## T-box transcription factor TBX15 (Tbx15) in Mus musculus

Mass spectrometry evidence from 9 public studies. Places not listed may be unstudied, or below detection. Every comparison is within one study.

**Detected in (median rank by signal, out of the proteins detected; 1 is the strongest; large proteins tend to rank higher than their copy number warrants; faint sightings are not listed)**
embryonic fibroblasts; no. 2900 of 8200 (5 studies, 2600 to 5700)
skeletal muscle; no. 2300 of 3400 (2 studies, 2000 to 2500)
NIH-3T3 cells; no. 4600 of 6800 (1 study)

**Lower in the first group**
C2C12 mouse myotubes | T-cadherin siRNA vs control siRNA | 1.7-fold (n=4)
mouse embryonic fibroblasts with wild-type eIF2α (S/S) | 200 nM halofuginone (5 h) vs untreated, in eIF2α S/S cells | 1.6-fold (n=2)
mouse embryonic fibroblasts with non-phosphorylatable eIF2α (S51A, A/A) | 200 nM halofuginone (5 h) vs untreated, in eIF2α A/A cells | 1.6-fold (n=2)